## Trim7 – E3 ubiquitin-protein ligase TRIM7 in Mus musculus

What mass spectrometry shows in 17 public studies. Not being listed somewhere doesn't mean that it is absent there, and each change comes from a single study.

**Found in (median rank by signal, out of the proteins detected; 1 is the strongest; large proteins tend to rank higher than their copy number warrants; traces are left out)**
soleus muscle; no. 2300 of 4900 (2 studies, 1900 to 2600)
skeletal muscle; no. 2300 of 4700 (2 studies, 370 to 4300)
heart; no. 2500 of 5000 (4 studies, 1500 to 3700)
cardiomyocytes; no. 2900 of 5800 (2 studies, 2600 to 3300)
diaphragm; no. 3000 of 6100 (1 study)
podocytes; no. 5100 of 7400 (1 study)

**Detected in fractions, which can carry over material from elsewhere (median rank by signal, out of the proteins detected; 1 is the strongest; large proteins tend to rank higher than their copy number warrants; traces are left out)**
kidney, nuclear extract; no. 1100 of 7200 (1 study)

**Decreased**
hearts of mice | AAV wild-type Rbm20 vs PBS, in wild-type mice | 2.1x (n=4)
hearts of mice | Rbm20-R636Q homozygous (DCM) vs wild type, both given PBS | 2.4x (n=4)
liver of mice | liver-specific Lonp1 knockout vs wild type | 2.1x (n=3)
skeletal muscle of C57BL/6N mice | CAG-TFAM overexpression vs control | 6.3x (n=4)

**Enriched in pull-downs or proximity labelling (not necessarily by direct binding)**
anti-HA pull-downs from homozygous VPS35 D620N knock-in mouse embryonic fibroblasts | LysoTag lysosome IP vs mock IP | 4.9x (n=6)